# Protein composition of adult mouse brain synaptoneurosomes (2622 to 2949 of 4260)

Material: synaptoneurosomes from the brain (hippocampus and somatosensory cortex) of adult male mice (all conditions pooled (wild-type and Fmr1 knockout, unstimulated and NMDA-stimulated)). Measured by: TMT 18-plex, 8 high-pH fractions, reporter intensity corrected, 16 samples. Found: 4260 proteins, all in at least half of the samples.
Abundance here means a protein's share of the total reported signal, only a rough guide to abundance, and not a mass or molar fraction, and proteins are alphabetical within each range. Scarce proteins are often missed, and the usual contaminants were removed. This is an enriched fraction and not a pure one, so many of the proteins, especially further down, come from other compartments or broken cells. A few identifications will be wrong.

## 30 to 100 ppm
- 5031439G07Rik Uncharacterized protein KIAA0930 homolog
- Aamdc Mth938 domain-containing protein
- Abcc8 ATP-binding cassette sub-family C member 8
- Adck1 AarF domain-containing protein kinase 1
- Adgrl2 Adhesion G protein-coupled receptor L2
- Adrm1 Proteasomal ubiquitin receptor ADRM1
- Akt1s1 Proline-rich AKT1 substrate 1
- Amer2 APC membrane recruitment protein 2
- Ankfy1 Rabankyrin-5
- Anp32a Acidic leucine-rich nuclear phosphoprotein 32 family member A
- Arhgap26 Rho GTPase-activating protein 26
- Arhgef9 Rho guanine nucleotide exchange factor 9
- Armc8 Armadillo repeat-containing protein 8
- Asns Asparagine synthetase [glutamine-hydrolyzing]
- Atp6ap1 V-type proton ATPase subunit S1
- Birc6 Dual E2 ubiquitin-conjugating enzyme/E3 ubiquitin-protein ligase BIRC6
- Bltp3b Bridge-like lipid transfer protein family member 3B
- Bola1 BolA-like protein 1
- Brinp2 BMP/retinoic acid-inducible neural-specific protein 2
- C1ql2/C1ql3 Complement C1q-like protein 2
- Cc2d1a Coiled-coil and C2 domain-containing protein 1A
- Ccdc93 Coiled-coil domain-containing protein 93
- Cdipt CDP-diacylglycerol--inositol 3-phosphatidyltransferase
- Chmp3 Charged multivesicular body protein 3
- Clmn Calmin
- Cnr1 Cannabinoid receptor 1
- Cntnap5a Contactin-associated protein like 5-1
- Coasy Bifunctional coenzyme A synthase
- Cuta Protein CutA
- Ddhd2 Triacylglycerol hydrolase DDHD2
- Ddx39b Spliceosome RNA helicase Ddx39b
- Dhrs7b Dehydrogenase/reductase SDR family member 7B
- Dnajc13 DnaJ heat shock protein family (Hsp40) member C13
- Dpy19l1 Protein C-mannosyl-transferase DPY19L1
- Ech1 Delta(3,5)-Delta(2,4)-dienoyl-CoA isomerase, mitochondrial
- Ecpas Proteasome adapter and scaffold protein ECM29
- Eepd1 Endonuclease/exonuclease/phosphatase family domain-containing protein 1
- Eif1 Eukaryotic translation initiation factor 1
- Eif4e Eukaryotic translation initiation factor 4E
- Eif5a2 Eukaryotic translation initiation factor 5A-2
- Eif5b Eukaryotic translation initiation factor 5B
- Eml2 Echinoderm microtubule-associated protein-like 2
- Esyt1 Extended synaptotagmin-1
- Etf1 Eukaryotic peptide chain release factor subunit 1
- Ethe1 Persulfide dioxygenase ETHE1, mitochondrial
- Fgf12/Fgf14 Fibroblast growth factor 12
- Fzd2/Fzd7 Frizzled-2
- Gabra4 Gamma-aminobutyric acid receptor subunit alpha-4
- Gcdh Glutaryl-CoA dehydrogenase, mitochondrial
- Gclm Glutamate--cysteine ligase regulatory subunit
- Gfod1 Glucose-fructose oxidoreductase domain-containing protein 1
- Gnpda2 Glucosamine-6-phosphate deaminase 2
- Gpaa1 GPI-anchor transamidase component GPAA1
- Gss Glutathione synthetase
- Hcn2 Potassium/sodium hyperpolarization-activated cyclic nucleotide-gated channel 2
- Hnrnph3 Heterogeneous nuclear ribonucleoprotein H3
- Hspg2 Basement membrane-specific heparan sulfate proteoglycan core protein
- Inpp5j Phosphatidylinositol 4,5-bisphosphate 5-phosphatase A
- Irgm1 Immunity-related GTPase family M protein 1
- Isoc1 Isochorismatase domain-containing protein 1
- Itm2b Integral membrane protein 2B
- Jph1 Junctophilin-1
- Jph3 Junctophilin-3
- Katnal1 Katanin p60 ATPase-containing subunit A-like 1
- Kctd2 Potassium channel tetramerisation domain containing 2
- Kdsr 3-ketodihydrosphingosine reductase
- Lamp2 Lysosome-associated membrane glycoprotein 2
- Lgi2 Leucine-rich repeat LGI family member 2
- Lrrc4b Leucine-rich repeat-containing protein 4B
- Lypla1 Acyl-protein thioesterase 1
- Macrod2 ADP-ribose glycohydrolase MACROD2
- Map4k3 Mitogen-activated protein kinase kinase kinase kinase 3
- Mccc1 Methylcrotonoyl-CoA carboxylase subunit alpha, mitochondrial
- Mindy2 Ubiquitin carboxyl-terminal hydrolase MINDY-2
- Mlycd Malonyl-CoA decarboxylase, mitochondrial
- Mmaa Methylmalonic aciduria type A homolog, mitochondrial
- Mrpl28 Large ribosomal subunit protein bL28m
- Naa35 N-alpha-acetyltransferase 35, NatC auxiliary subunit
- Ncoa5 Nuclear receptor coactivator 5
- Ncstn Nicastrin
- Nlgn1 Neuroligin-1
- Nlrx1 NLR family member X1
- Nudt2 Bis(5'-nucleosyl)-tetraphosphatase [asymmetrical]
- Nup35 Nucleoporin NUP35
- Ocrl Inositol polyphosphate 5-phosphatase OCRL
- Ogfr Opioid growth factor receptor
- Ogfrl1 Opioid growth factor receptor-like protein 1
- Pabpc4 Polyadenylate-binding protein
- Pfdn4 Prefoldin subunit 4
- Pitpnc1 Cytoplasmic phosphatidylinositol transfer protein 1
- Plcg1 1-phosphatidylinositol 4,5-bisphosphate phosphodiesterase gamma-1
- Plxna2 Plexin-A2
- Ppp6r3 Serine/threonine-protein phosphatase 6 regulatory subunit 3
- Prepl Prolyl endopeptidase-like
- Prmt8 Protein arginine N-methyltransferase 8
- Ptgds Prostaglandin-H2 D-isomerase
- Ptgr2 Prostaglandin reductase 2
- Qrsl1 Glutamyl-tRNA(Gln) amidotransferase subunit A, mitochondrial
- Rab15 Ras-related protein Rab-15
- Rapgef5 Rap guanine nucleotide exchange factor 5
- Rasgrp1 RAS guanyl-releasing protein 1
- Rftn2 Raftlin-2
- Rgs17 Regulator of G-protein signaling 17
- Rlbp1 Retinaldehyde-binding protein 1
- Rnf14 E3 ubiquitin-protein ligase RNF14
- Rnps1 RNA-binding protein with serine-rich domain 1
- Rpl18 Large ribosomal subunit protein eL18
- Rps29 Small ribosomal subunit protein uS14
- S1pr5 Sphingosine 1-phosphate receptor 5
- Sec24b SEC24 homolog B, COPII coat complex component
- Selenbp1/Selenbp2 Methanethiol oxidase
- Serpina1c/Serpina1a Alpha-1-antitrypsin 1-3
- Sf3a1 Splicing factor 3A subunit 1
- Sf3b3 Splicing factor 3B subunit 3
- Shmt2 Serine hydroxymethyltransferase, mitochondrial
- Slc24a4 Sodium/potassium/calcium exchanger 4
- Slc25a27 Mitochondrial uncoupling protein 4
- Slc6a9 Sodium- and chloride-dependent glycine transporter 1
- Slc7a8 Large neutral amino acids transporter small subunit 2
- Snx3 Sorting nexin-3
- Spon1 Spondin-1
- Spta1 Spectrin alpha chain, erythrocytic 1
- Ssrp1 FACT complex subunit SSRP1
- Sugp2 SURP and G-patch domain-containing protein 2
- Tbc1d10a TBC1 domain family member 10A
- Tdrkh Tudor and KH domain-containing protein
- Tfrc Transferrin receptor protein 1
- Tiam2 Rho guanine nucleotide exchange factor TIAM2
- Tmeff1 Tomoregulin-1
- Tmem132a Transmembrane protein 132A
- Tmem178b Transmembrane protein 178B
- Trafd1 TRAF-type zinc finger domain-containing protein 1
- Tsr2 Pre-rRNA-processing protein TSR2 homolog
- Ttc38 Tetratricopeptide repeat protein 38
- Ube2d3/Ube2d2 Ubiquitin-conjugating enzyme E2 D3
- Usp47 Ubiquitin carboxyl-terminal hydrolase 47
- Vps4a Vacuolar protein sorting-associated protein 4A
- Vwa5a von Willebrand factor A domain-containing protein 5A
- Wars2 Tryptophan--tRNA ligase, mitochondrial
- Zfyve1 Zinc finger FYVE domain-containing protein 1
- Zyx Zyxin

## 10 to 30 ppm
- 2310061I04Rik RIKEN cDNA 2310061I04 gene
- Aass Alpha-aminoadipic semialdehyde synthase, mitochondrial
- Abhd4 (Lyso)-N-acylphosphatidylethanolamine lipase
- Abtb3 Ankyrin repeat- and BTB/POZ domain-containing protein 3
- Acap3 Arf-GAP with coiled-coil, ANK repeat and PH domain-containing protein
- Acot2 Acyl-coenzyme A thioesterase 2, mitochondrial
- Acsl4 Long-chain-fatty-acid--CoA ligase 4
- Actl6b Actin-like protein 6B
- Adam9 Disintegrin and metalloproteinase domain-containing protein 9
- Adar Double-stranded RNA-specific adenosine deaminase
- Adprs ADP-ribosylhydrolase ARH3
- Akap10 A-kinase anchor protein 10, mitochondrial
- Akr1b8 Aldose reductase-related protein 2
- Arhgef11 Rho guanine nucleotide exchange factor 11
- Atp2c1 Calcium-transporting ATPase type 2C member 1
- Atp6v0c V-type proton ATPase 16 kDa proteolipid subunit c
- Atp8a2 Phospholipid-transporting ATPase IB
- Atxn2 Ataxin-2
- Baz1b Tyrosine-protein kinase BAZ1B
- Bltp1 Bridge-like lipid transfer protein family member 1
- Cbs Cystathionine beta-synthase
- Ccdc88a Girdin
- Ccsap Centriole, cilia and spindle-associated protein
- Chkb Choline/ethanolamine kinase
- COA4 Cytochrome c oxidase assembly factor 4 homolog, mitochondrial
- Coq6 Ubiquinone biosynthesis monooxygenase COQ6, mitochondrial
- Cpt2 Carnitine O-palmitoyltransferase 2, mitochondrial
- Daam2 Disheveled-associated activator of morphogenesis 2
- Dars2 Aspartate--tRNA ligase, mitochondrial
- Ddx6 Probable ATP-dependent RNA helicase DDX6
- Dennd1a DENN domain-containing protein 1A
- Dffa DNA fragmentation factor subunit alpha
- Dhdh Trans-1,2-dihydrobenzene-1,2-diol dehydrogenase
- Diaph2 Protein diaphanous homolog 2
- Dip2a Disco-interacting protein 2 homolog A
- Dmac1 Distal membrane-arm assembly complex protein 1
- Dnajc3 DnaJ homolog subfamily C member 3
- Dnajc7 DnaJ homolog subfamily C member 7
- Dpp3 Dipeptidyl peptidase 3
- Drg1 Developmentally-regulated GTP-binding protein 1
- Dtd1 D-aminoacyl-tRNA deacylase 1
- Dtymk Thymidylate kinase
- Dynlt3 Dynein light chain Tctex-type 3
- Edc3 Enhancer of mRNA-decapping protein 3
- Eif2s2 Eukaryotic translation initiation factor 2 subunit 2
- Eif3e Eukaryotic translation initiation factor 3 subunit E
- Eif3h Eukaryotic translation initiation factor 3 subunit H
- Eif4g3 Eukaryotic translation initiation factor 4 gamma 3
- Emc8 ER membrane protein complex subunit 8
- Eml4 Echinoderm microtubule-associated protein-like 4
- F8a1 40-kDa huntingtin-associated protein
- Fn3k Fructosamine-3-kinase
- Gcat 2-amino-3-ketobutyrate coenzyme A ligase, mitochondrial
- Gmpr2 GMP reductase 2
- Gnal Guanine nucleotide-binding protein G(olf) subunit alpha
- Golga7 Golgin subfamily A member 7
- Gpr37l1 G-protein coupled receptor 37-like 1
- Gprin3 G protein-regulated inducer of neurite outgrowth 3
- Grik3 Glutamate receptor ionotropic, kainate 3
- Haghl Hydroxyacylglutathione hydrolase-like protein
- Hdhd3 Haloacid dehalogenase-like hydrolase domain-containing protein 3
- Hectd3 E3 ubiquitin-protein ligase HECTD3
- Hecw1 E3 ubiquitin-protein ligase HECW1
- Hsd17b11 Estradiol 17-beta-dehydrogenase 11
- Hspa13 Heat shock 70 kDa protein 13
- Iah1 Isoamyl acetate-hydrolyzing esterase 1 homolog
- Ica1 Islet cell autoantigen 1
- Igsf9b Protein turtle homolog B
- Impact Protein IMPACT
- Inf2 Inverted formin-2
- Insr Insulin receptor
- Ipo9 Importin-9
- Kcnh1/Kcnh5 Voltage-gated delayed rectifier potassium channel KCNH1
- Kctd4 BTB/POZ domain-containing protein KCTD4
- Khsrp Far upstream element-binding protein 2
- Kifbp KIF-binding protein
- Lin7b Protein lin-7 homolog B
- Lrrtm4 Leucine-rich repeat transmembrane neuronal protein 4
- Lysmd2 LysM and putative peptidoglycan-binding domain-containing protein 2
- Lyst Lysosomal-trafficking regulator
- Map2k7 Dual specificity mitogen-activated protein kinase kinase 7
- Map7d2 MAP7 domain-containing protein 2
- Mapk8 Mitogen-activated protein kinase 8
- Mfge8 Lactadherin
- Mia3 Transport and Golgi organization protein 1 homolog
- Mlst8 Target of rapamycin complex subunit LST8
- Mob1a/Mob1b MOB kinase activator 1A
- Mrpl50 Large ribosomal subunit protein mL50
- Mrpl58 Large ribosomal subunit protein mL62
- Mrps18b Small ribosomal subunit protein mS40
- Msra Mitochondrial peptide methionine sulfoxide reductase
- Mtfp1 Mitochondrial fission process protein 1
- Mtmr7 Phosphatidylinositol-3-phosphate phosphatase MTMR7
- Mtmr9 Myotubularin-related protein 9
- Myo1b Unconventional myosin-Ib
- Nae1 NEDD8-activating enzyme E1 regulatory subunit
- Ndufb2 NADH dehydrogenase [ubiquinone] 1 beta subcomplex subunit 2, mitochondrial
- Nfu1 NFU1 iron-sulfur cluster scaffold homolog, mitochondrial
- Nrp2 Neuropilin-2
- Nrxn2 Neurexin-2
- Ntrk3 NT-3 growth factor receptor
- Nup214 Nuclear pore complex protein Nup214
- Osbpl10 Oxysterol-binding protein-related protein 10
- Otud7a OTU domain-containing protein 7A
- Pacsin3 Protein kinase C and casein kinase II substrate protein 3
- Pals1 Protein PALS1
- Pam16 Mitochondrial import inner membrane translocase subunit TIM16
- Pcyt2 Ethanolamine-phosphate cytidylyltransferase
- Pde12 2',5'-phosphodiesterase 12
- Pgs1 CDP-diacylglycerol--glycerol-3-phosphate 3-phosphatidyltransferase, mitochondrial
- Phactr4 Phosphatase and actin regulator 4
- Pip4p1 Type 1 phosphatidylinositol 4,5-bisphosphate 4-phosphatase
- Pithd1 PITH domain-containing protein 1
- Pitrm1 Presequence protease, mitochondrial
- Pls1 Plastin-1
- Poldip2 Polymerase delta-interacting protein 2
- Ppp1r14c Protein phosphatase 1 regulatory subunit 14C
- Ppp6r1 Serine/threonine-protein phosphatase 6 regulatory subunit 1
- Prr36 Proline rich 36
- Prrc2a Protein PRRC2A
- Prrc2c Protein PRRC2C
- Psmd4 26S proteasome non-ATPase regulatory subunit 4
- Psph Phosphoserine phosphatase
- Ptprf Receptor-type tyrosine-protein phosphatase F
- Ptprt Receptor-type tyrosine-protein phosphatase T
- Rab30 Ras-related protein Rab-30
- Rac3 Ras-related C3 botulinum toxin substrate 3
- Rap2c Ras-related protein Rap-2c
- Rb1cc1 RB1-inducible coiled-coil protein 1
- Rbm39 RNA-binding protein 39
- Rbx1 E3 ubiquitin-protein ligase RBX1
- Rgs12 Regulator of G-protein signaling 12
- Rin1 Ras and Rab interactor 1
- Rnf112 RING finger protein 112
- Rpl19 Large ribosomal subunit protein eL19
- Rpl27 Large ribosomal subunit protein eL27
- Rpl3 Large ribosomal subunit protein uL3
- Rpl35 Large ribosomal subunit protein uL29
- Rpl38 Large ribosomal subunit protein eL38
- Rps16 Small ribosomal subunit protein uS9
- Rps21 Small ribosomal subunit protein eS21
- Rps24 Small ribosomal subunit protein eS24
- Rragc/Rragd Ras-related GTP-binding protein C
- RTRAF RNA transcription, translation and transport factor protein
- Safb Scaffold attachment factor B1
- Sbf2 Myotubularin-related protein 13
- Scg3 Secretogranin-3
- Sema4a Semaphorin-4A
- Sestd1 SEC14 domain and spectrin repeat-containing protein 1
- Shfl Shiftless antiviral inhibitor of ribosomal frameshifting protein homolog
- Sidt1 SID1 transmembrane family member 1
- Sirt5 NAD-dependent protein deacylase sirtuin-5, mitochondrial
- Slc14a1 Urea transporter 1
- Slc22a17 Solute carrier family 22 member 17
- Slc25a35 Solute carrier family 25 member 35
- Slitrk3 SLIT and NTRK-like protein 3
- Snf8 Vacuolar-sorting protein SNF8
- Snrpa1 U2 small nuclear ribonucleoprotein A'
- Snrpd1 Small nuclear ribonucleoprotein Sm D1
- Spire1 Protein spire homolog 1
- Stk11 Serine/threonine-protein kinase STK11
- Stk25 Serine/threonine-protein kinase 25
- Strada STE20-related kinase adapter protein alpha
- Stt3a Dolichyl-diphosphooligosaccharide--protein glycosyltransferase subunit STT3A
- Suox Sulfite oxidase, mitochondrial
- Syt5 Synaptotagmin-5
- Taco1 Translational activator of cytochrome c oxidase 1
- Tars2 Threonine--tRNA ligase, mitochondrial
- Tbc1d17 TBC1 domain family member 17
- Tmod1 Tropomodulin-1
- Tmsb15b2 Thymosin beta
- Tmub1 Transmembrane and ubiquitin-like domain-containing protein 1
- Tnfrsf21 Tumor necrosis factor receptor superfamily member 21
- Trhde Thyrotropin-releasing hormone-degrading ectoenzyme
- Trpm3 Transient receptor potential cation channel subfamily M member 3
- Tsfm Elongation factor Ts, mitochondrial
- Txndc12 Thioredoxin domain-containing protein 12
- Ube2f NEDD8-conjugating enzyme UBE2F
- Ubqln2 Ubiquilin-2
- Vamp7 Vesicle-associated membrane protein 7
- Vps13d Vacuolar protein sorting 13D
- Vps16 Vacuolar protein sorting-associated protein 16 homolog
- Vps52 Vacuolar protein sorting-associated protein 52 homolog
- Vps53 Vacuolar protein sorting-associated protein 53 homolog
- Wdr91 WD repeat-containing protein 91
- Xpo7 Exportin-7
- Zfr Zinc finger RNA-binding protein